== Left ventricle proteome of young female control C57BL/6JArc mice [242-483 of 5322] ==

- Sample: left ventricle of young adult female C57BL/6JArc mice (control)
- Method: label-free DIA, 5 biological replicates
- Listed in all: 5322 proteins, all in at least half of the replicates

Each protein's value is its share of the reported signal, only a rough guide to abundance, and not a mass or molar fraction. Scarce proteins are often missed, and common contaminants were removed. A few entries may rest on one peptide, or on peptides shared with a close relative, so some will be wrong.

gene	accession	description	share (%)	detected_in
Phb2	O35129	Prohibitin-2	0.071	5/5
Prdx6	O08709	Peroxiredoxin-6	0.07	5/5
Fhl2	O70433	Four and a half LIM domains protein 2	0.069	5/5
Rab10	P61027	Ras-related protein Rab-10	0.069	5/5
Ephx2	P34914	Bifunctional epoxide hydrolase 2	0.067	5/5
Ndufa6	Q9CQZ5	NADH dehydrogenase [ubiquinone] 1 alpha subcomplex subunit 6	0.066	5/5
Oat	P29758	Ornithine aminotransferase, mitochondrial	0.066	5/5
Ywhag	P61982	14-3-3 protein gamma	0.066	5/5
Ndufs5	Q99LY9	NADH dehydrogenase [ubiquinone] iron-sulfur protein 5	0.066	5/5
Ndufb1	P0DN34	NADH dehydrogenase [ubiquinone] 1 beta subcomplex subunit 1	0.065	5/5
Gstp1	P19157	Glutathione S-transferase P 1	0.064	5/5
Pcca	Q91ZA3	Propionyl-CoA carboxylase alpha chain, mitochondrial	0.064	5/5
Hspa5	P20029	Endoplasmic reticulum chaperone BiP	0.064	5/5
Coq8a	Q60936	Atypical kinase COQ8A, mitochondrial	0.063	5/5
Romo1	P60603	Reactive oxygen species modulator 1	0.063	5/5
Hnrnpa2b1	O88569	Heterogeneous nuclear ribonucleoproteins A2/B1	0.062	5/5
Tgm2	P21981	Protein-glutamine gamma-glutamyltransferase 2	0.062	5/5
Sdhc	Q9CZB0	Succinate dehydrogenase cytochrome b560 subunit, mitochondrial	0.061	5/5
Sepsecs	Q6P6M7	O-phosphoseryl-tRNA(Sec) selenium transferase	0.061	5/5
Ctsd	P18242	Cathepsin D	0.061	5/5
Nebl	Q9DC07	LIM zinc-binding domain-containing Nebulette	0.061	5/5
Cilk1	Q9JKV2	Serine/threonine-protein kinase ICK	0.06	5/5
Aldh4a1	Q8CHT0	Delta-1-pyrroline-5-carboxylate dehydrogenase, mitochondrial	0.06	5/5
Smyd1	P97443	Histone-lysine N-methyltransferase Smyd1	0.059	5/5
Vcl	Q64727	Vinculin	0.058	5/5
Fxyd1	Q9Z239	Phospholemman	0.058	5/5
Selenbp1	P17563	Methanethiol oxidase	0.055	5/5
Cavin1	O54724	Caveolae-associated protein 1	0.055	5/5
Fth1	P09528	Ferritin heavy chain	0.054	5/5
Atp5mk	Q78IK2	ATP synthase F(0) complex subunit k, mitochondrial	0.054	5/5
Mtnd4	P03911	NADH-ubiquinone oxidoreductase chain 4	0.053	5/5
Obscn	A2AAJ9	Obscurin	0.053	5/5
Vcp	Q01853	Transitional endoplasmic reticulum ATPase	0.052	5/5
Anxa6	P14824	Annexin A6	0.051	5/5
Ttr	P07309	Transthyretin	0.051	5/5
Gstm2	P15626	Glutathione S-transferase Mu 2	0.051	5/5
Ywhaz	P63101	14-3-3 protein zeta/delta	0.051	4/5
Vwa8	Q8CC88	von Willebrand factor A domain-containing protein 8	0.05	5/5
Hsdl2	Q2TPA8	Hydroxysteroid dehydrogenase-like protein 2	0.05	5/5
Arhgdia	Q99PT1	Rho GDP-dissociation inhibitor 1	0.05	5/5
Fkbp1a	P26883	Peptidyl-prolyl cis-trans isomerase FKBP1A	0.049	5/5
Gnai2	P08752	Guanine nucleotide-binding protein G(i) subunit alpha-2	0.049	5/5
Dhrs4	Q99LB2	Dehydrogenase/reductase SDR family member 4	0.049	5/5
Acyp2	P56375	Acylphosphatase-2	0.049	5/5
Mgst3	Q9CPU4	Glutathione S-transferase 3, mitochondrial	0.048	5/5
Lonp1	Q8CGK3	Lon protease homolog, mitochondrial	0.048	5/5
Hsp90aa1	P07901	Heat shock protein HSP 90-alpha	0.048	5/5
Pdhx	Q8BKZ9	Pyruvate dehydrogenase protein X component, mitochondrial	0.047	5/5
Hibadh	Q99L13	3-hydroxyisobutyrate dehydrogenase, mitochondrial	0.047	5/5
Ca2	P00920	Carbonic anhydrase 2	0.047	5/5
Pccb	Q99MN9	Propionyl-CoA carboxylase beta chain, mitochondrial	0.047	5/5
Apool	Q78IK4	MICOS complex subunit Mic27	0.046	5/5
Bag3	Q9JLV1	BAG family molecular chaperone regulator 3	0.045	5/5
Ywhah	P68510	14-3-3 protein eta	0.045	5/5
Gsta4	P24472	Glutathione S-transferase A4	0.045	5/5
Hibch	Q8QZS1	3-hydroxyisobutyryl-CoA hydrolase, mitochondrial	0.044	5/5
mt-Nd3	P03899	NADH-ubiquinone oxidoreductase chain 3	0.044	5/5
Slc25a13	Q9QXX4	Electrogenic aspartate/glutamate antiporter SLC25A13, mitochondrial	0.044	5/5
Capza2	P47754	F-actin-capping protein subunit alpha-2	0.044	5/5
Lgals1	P16045	Galectin-1	0.043	5/5
Adipoq	Q60994	Adiponectin	0.043	5/5
Atp5f1d	Q9D3D9	ATP synthase F(1) complex subunit delta, mitochondrial	0.043	5/5
Acadsb	Q9DBL1	Short/branched chain specific acyl-CoA dehydrogenase, mitochondrial	0.043	5/5
Cox7c	P17665	Cytochrome c oxidase subunit 7C, mitochondrial	0.042	5/5
Cdh13	Q9WTR5	Cadherin-13	0.042	5/5
Twnk	Q8CIW5	Twinkle mtDNA helicase	0.041	4/5
Anxa5	P48036	Annexin A5	0.041	5/5
Flnc	Q8VHX6	Filamin-C	0.041	5/5
Mccc1	Q99MR8	Methylcrotonoyl-CoA carboxylase subunit alpha, mitochondrial	0.041	5/5
Nampt	Q99KQ4	Nicotinamide phosphoribosyltransferase	0.04	5/5
Naxe	Q8K4Z3	NAD(P)H-hydrate epimerase	0.04	5/5
Cav1	P49817	Caveolin-1	0.04	5/5
Clybl	Q8R4N0	Citramalyl-CoA lyase, mitochondrial	0.04	5/5
Rmdn1	Q9DCV4	Regulator of microtubule dynamics protein 1	0.04	5/5
Ppp2ca	P63330	Serine/threonine-protein phosphatase 2A catalytic subunit alpha isoform	0.039	5/5
Mccc2	Q3ULD5	Methylcrotonoyl-CoA carboxylase beta chain, mitochondrial	0.039	5/5
Ryr2	E9Q401	Ryanodine receptor 2	0.039	5/5
Abcb6	Q9DC29	ATP-binding cassette sub-family B member 6	0.039	5/5
Dynll2	Q9D0M5	Dynein light chain 2, cytoplasmic	0.039	5/5
Ube2n	P61089	Ubiquitin-conjugating enzyme E2 N	0.038	5/5
Eif4a1	P60843	Eukaryotic initiation factor 4A-I	0.038	5/5
Tuba8	Q9JJZ2	Tubulin alpha-8 chain	0.038	5/5
Bckdhb	Q6P3A8	2-oxoisovalerate dehydrogenase subunit beta, mitochondrial	0.038	5/5
Gsto1	O09131	Glutathione S-transferase omega-1	0.038	5/5
Rps25	P62852	Small ribosomal subunit protein eS25	0.038	5/5
Rpsa	P14206	Small ribosomal subunit protein uS2	0.038	5/5
Ugp2	Q91ZJ5	UTP--glucose-1-phosphate uridylyltransferase	0.038	5/5
Micos13	Q8R404	MICOS complex subunit MIC13	0.037	5/5
Suclg2	Q9Z2I8	Succinate--CoA ligase [GDP-forming] subunit beta, mitochondrial	0.037	5/5
H2ac20/Hist2h2aa1	Q64523	Histone H2A type 2-C	0.037	5/5
Hsd17b8	P50171	(3R)-3-hydroxyacyl-CoA dehydrogenase	0.037	5/5
Msn	P26041	Moesin	0.037	5/5
Capzb	P47757	F-actin-capping protein subunit beta	0.037	5/5
Ehd2	Q8BH64	EH domain-containing protein 2	0.036	5/5
Ahsg	P29699	Alpha-2-HS-glycoprotein	0.036	5/5
Pdk2	Q9JK42	[Pyruvate dehydrogenase (acetyl-transferring)] kinase isozyme 2, mitochondrial	0.036	5/5
C1qbp	O35658	Complement component 1 Q subcomponent-binding protein, mitochondrial	0.036	5/5
Trim72	Q1XH17	Tripartite motif-containing protein 72	0.036	5/5
Spr	Q64105	Sepiapterin reductase	0.036	5/5
Aqp1	Q02013	Aquaporin-1	0.036	5/5
Gpx4	O70325	Phospholipid hydroperoxide glutathione peroxidase GPX4	0.036	5/5
Lmna	P48678	Prelamin-A/C	0.036	5/5
Rpl7a	P12970	Large ribosomal subunit protein eL8	0.036	5/5
Acad9	Q8JZN5	Complex I assembly factor ACAD9, mitochondrial	0.036	5/5
Or1m1	Q8VFM9	Olfactory receptor 1M1	0.036	4/5
Cdh2	P15116	Cadherin-2	0.035	5/5
Pfn1	P62962	Profilin-1	0.035	5/5
Nid1	P10493	Nidogen-1	0.035	5/5
Plin4	O88492	Perilipin-4	0.035	5/5
Mtch2	Q791V5	Mitochondrial carrier homolog 2	0.035	5/5
Sorbs2	Q3UTJ2	Sorbin and SH3 domain-containing protein 2	0.034	5/5
Myh8	P13542	Myosin-8	0.034	5/5
Rps14	P62264	Small ribosomal subunit protein uS11	0.034	5/5
Hk2	O08528	Hexokinase-2	0.034	5/5
Wdr1	O88342	WD repeat-containing protein 1	0.034	5/5
Cox7a2	P48771	Cytochrome c oxidase subunit 7A2, mitochondrial	0.034	5/5
Actbl2	Q8BFZ3	Beta-actin-like protein 2	0.034	5/5
Rpl8	P62918	Large ribosomal subunit protein uL2	0.034	5/5
Hhatl	Q9D1G3	Protein-cysteine N-palmitoyltransferase HHAT-like protein	0.034	5/5
Ran	P62827	GTP-binding nuclear protein Ran	0.033	5/5
Cavin4	A2AMM0	Caveolae-associated protein 4	0.033	5/5
Reep5	Q60870	Receptor expression-enhancing protein 5	0.033	5/5
Uba1	Q02053	Ubiquitin-like modifier-activating enzyme 1	0.033	5/5
Gja1	P23242	Gap junction alpha-1 protein	0.033	5/5
Sdr39u1	Q5M8N4	Epimerase family protein SDR39U1	0.033	5/5
Hspg2	Q05793	Basement membrane-specific heparan sulfate proteoglycan core protein	0.033	5/5
Hk1	P17710	Hexokinase-1	0.033	5/5
Adss1	P28650	Adenylosuccinate synthetase isozyme 1	0.032	5/5
Rpl6	P47911	Large ribosomal subunit protein eL6	0.032	5/5
Tshz1	Q5DTH5	Teashirt homolog 1	0.032	5/5
Lamb1	P02469	Laminin subunit beta-1	0.031	5/5
Ighg2b	P01867	Immunoglobulin heavy constant gamma 2B	0.031	5/5
Lamc1	P02468	Laminin subunit gamma-1	0.031	5/5
Pgls	Q9CQ60	6-phosphogluconolactonase	0.031	5/5
Pzp	Q61838	Pregnancy zone protein	0.031	5/5
Me3	Q8BMF3	NADP-dependent malic enzyme, mitochondrial	0.031	5/5
Kyat3	Q71RI9	Kynurenine--oxoglutarate transaminase 3	0.031	5/5
Naca	P70670	Nascent polypeptide-associated complex subunit alpha, muscle-specific form	0.031	5/5
Aldh5a1	Q8BWF0	Succinate-semialdehyde dehydrogenase, mitochondrial	0.031	5/5
Rps3	P62908	Small ribosomal subunit protein uS3	0.031	5/5
Gtf3c4	Q8BMQ2	General transcription factor 3C polypeptide 4	0.031	5/5
Slc16a1	P53986	Monocarboxylate transporter 1	0.031	5/5
Ak3	Q9WTP7	GTP:AMP phosphotransferase AK3, mitochondrial	0.031	5/5
Ppp2r1a	Q76MZ3	Serine/threonine-protein phosphatase 2A 65 kDa regulatory subunit A alpha isoform	0.03	5/5
Pdia3	P27773	Protein disulfide-isomerase A3	0.03	5/5
Ak2	Q9WTP6	Adenylate kinase 2, mitochondrial	0.03	5/5
Cfl1	P18760	Cofilin-1	0.03	5/5
Lama2	Q60675	Laminin subunit alpha-2	0.03	5/5
Tmem14c	Q9CQN6	Transmembrane protein 14C	0.03	5/5
Tomm20	Q9DCC8	Mitochondrial import receptor subunit TOM20 homolog	0.03	5/5
Hspb8	Q9JK92	Heat shock protein beta-8	0.03	5/5
H1-5	P43276	Histone H1.5	0.03	5/5
Hpx	Q91X72	Hemopexin	0.03	5/5
Hnrnpu	Q8VEK3	Heterogeneous nuclear ribonucleoprotein U	0.03	5/5
Ehd4	Q9EQP2	EH domain-containing protein 4	0.03	5/5
Atp1a2	Q6PIE5	Sodium/potassium-transporting ATPase subunit alpha-2	0.03	5/5
Acad8	Q9D7B6	Isobutyryl-CoA dehydrogenase, mitochondrial	0.03	5/5
Cavin2	Q63918	Caveolae-associated protein 2	0.03	5/5
Rac1	P63001	Ras-related C3 botulinum toxin substrate 1	0.029	5/5
Rpl27a	P14115	Large ribosomal subunit protein uL15	0.029	5/5
Rack1	P68040	Small ribosomal subunit protein RACK1	0.029	5/5
Eci2	Q9WUR2	Enoyl-CoA delta isomerase 2	0.029	5/5
Dbt	P53395	Lipoamide acyltransferase component of branched-chain alpha-keto acid dehydrogenase complex, mitochondrial	0.029	5/5
Gdi2	Q61598	Rab GDP dissociation inhibitor beta	0.028	5/5
Ndufa11	Q9D8B4	NADH dehydrogenase [ubiquinone] 1 alpha subcomplex subunit 11	0.028	5/5
Mtnd1	P03888	NADH-ubiquinone oxidoreductase chain 1	0.028	5/5
Sorbs1	Q62417	Sorbin and SH3 domain-containing protein 1	0.028	5/5
Adk	P55264	Adenosine kinase	0.028	5/5
Afg2a	Q3UMC0	ATPase family gene 2 protein homolog A	0.028	5/5
Maob	Q8BW75	Amine oxidase [flavin-containing] B	0.028	5/5
Esd	Q9R0P3	S-formylglutathione hydrolase	0.028	5/5
Coq6	Q8R1S0	Ubiquinone biosynthesis monooxygenase COQ6, mitochondrial	0.028	5/5
Topbp1	Q6ZQF0	DNA topoisomerase 2-binding protein 1	0.028	4/5
Cbr4	Q91VT4	3-oxoacyl-[acyl-carrier-protein] reductase	0.028	5/5
Lrpprc	Q6PB66	Leucine-rich PPR motif-containing protein, mitochondrial	0.028	5/5
Fkbp3	Q62446	Peptidyl-prolyl cis-trans isomerase FKBP3	0.028	5/5
Adh5	P28474	Alcohol dehydrogenase class-3	0.028	5/5
Jup	Q02257	Junction plakoglobin	0.028	5/5
Cox20	Q9D7J4	Cytochrome c oxidase assembly protein COX20, mitochondrial	0.027	5/5
Fam162a	Q9D6U8	Protein FAM162A	0.027	5/5
Letm1	Q9Z2I0	Mitochondrial proton/calcium exchanger protein	0.027	5/5
Glo1	Q9CPU0	Lactoylglutathione lyase	0.027	5/5
Tmod1	P49813	Tropomodulin-1	0.027	5/5
Dbi	P31786	Acyl-CoA-binding protein	0.027	5/5
Col6a1	Q04857	Collagen alpha-1(VI) chain	0.027	5/5
Q99KU6	Q99KU6	Bombesin receptor-activated protein C6orf89 homolog	0.027	5/5
Rps8	P62242	Small ribosomal subunit protein eS8	0.027	5/5
Nqo1	Q64669	NAD(P)H dehydrogenase [quinone] 1	0.026	5/5
Lypla1	P97823	Acyl-protein thioesterase 1	0.026	5/5
Rpl13	P47963	Large ribosomal subunit protein eL13	0.026	5/5
Phpt1	Q9DAK9	14 kDa phosphohistidine phosphatase	0.026	5/5
P01864	P01864	Ig gamma-2A chain C region secreted form	0.026	5/5
Timm13	P62075	Mitochondrial import inner membrane translocase subunit Tim13	0.026	5/5
Rhoa	Q9QUI0	Transforming protein RhoA	0.026	5/5
Rpl18	P35980	Large ribosomal subunit protein eL18	0.026	5/5
Gnb2	P62880	Guanine nucleotide-binding protein G(I)/G(S)/G(T) subunit beta-2	0.026	5/5
Dnaja3	Q99M87	DnaJ homolog subfamily A member 3, mitochondrial	0.026	5/5
Actg2	P63268	Actin, gamma-enteric smooth muscle	0.026	5/5
Serpina3k	P07759	Serine protease inhibitor A3K	0.026	5/5
Anxa2	P07356	Annexin A2	0.025	5/5
Eef1g	Q9D8N0	Elongation factor 1-gamma	0.025	5/5
Ctsb	P10605	Cathepsin B	0.025	5/5
Chchd2	Q9D1L0	Coiled-coil-helix-coiled-coil-helix domain-containing protein 2	0.025	5/5
Rpl22	P67984	Large ribosomal subunit protein eL22	0.025	5/5
Serpinc1	P32261	Antithrombin-III	0.025	5/5
Eef1d	P57776	Elongation factor 1-delta	0.025	5/5
Mtnd5	P03921	NADH-ubiquinone oxidoreductase chain 5	0.025	5/5
Hsp90b1	P08113	Endoplasmin	0.025	5/5
Elob	P62869	Elongin-B	0.025	5/5
Hspb7	P35385	Heat shock protein beta-7	0.025	5/5
Qdpr	Q8BVI4	Dihydropteridine reductase	0.025	5/5
Mtx2	O88441	Metaxin-2	0.025	5/5
Isoc2a	P85094	Isochorismatase domain-containing protein 2A	0.025	5/5
Mpi	Q924M7	Mannose-6-phosphate isomerase	0.024	5/5
Rtn2	O70622	Reticulon-2	0.024	5/5
Ptgr2	Q8VDQ1	Prostaglandin reductase 2	0.024	5/5
Sptan1	P16546	Spectrin alpha chain, non-erythrocytic 1	0.024	5/5
Gcdh	Q60759	Glutaryl-CoA dehydrogenase, mitochondrial	0.024	5/5
Slc25a42	Q8R0Y8	Mitochondrial coenzyme A transporter SLC25A42	0.024	5/5
Scp2	P32020	Sterol carrier protein 2	0.024	5/5
Hint2	Q9D0S9	Adenosine 5'-monophosphoramidase HINT2	0.024	5/5
Rpl7	P14148	Large ribosomal subunit protein uL30	0.024	5/5
Dglucy	Q8BH86	D-glutamate cyclase, mitochondrial	0.024	5/5
Rps13	P62301	Small ribosomal subunit protein uS15	0.024	5/5
Rps18	P62270	Small ribosomal subunit protein uS13	0.023	5/5
Mmut	P16332	Methylmalonyl-CoA mutase, mitochondrial	0.023	5/5
Q8VE95	Q8VE95	UPF0598 protein C8orf82 homolog	0.023	5/5
Fahd2a	Q3TC72	Oxaloacetate tautomerase Fahd2a, mitochondrial	0.023	5/5
Sgcb	P82349	Beta-sarcoglycan	0.023	5/5
Cat	P24270	Catalase	0.023	5/5
Cct8	P42932	T-complex protein 1 subunit theta	0.023	5/5
Gfm1	Q8K0D5	Elongation factor G, mitochondrial	0.023	5/5
Dstn	Q9R0P5	Destrin	0.023	5/5
Serpinb6	Q60854	Serpin B6	0.023	5/5
Grpel1	Q99LP6	GrpE protein homolog 1, mitochondrial	0.023	5/5
Serpina1b	P22599	Alpha-1-antitrypsin 1-2	0.023	5/5
Canx	P35564	Calnexin	0.023	5/5
Nceh1	Q8BLF1	Neutral cholesterol ester hydrolase 1	0.023	5/5
Coq3	Q8BMS4	Ubiquinone biosynthesis O-methyltransferase, mitochondrial	0.023	5/5
Ppa2	Q91VM9	Inorganic pyrophosphatase 2, mitochondrial	0.022	5/5
Macroh2a1	Q9QZQ8	Core histone macro-H2A.1	0.022	5/5
Fis1	Q9CQ92	Mitochondrial fission 1 protein	0.022	5/5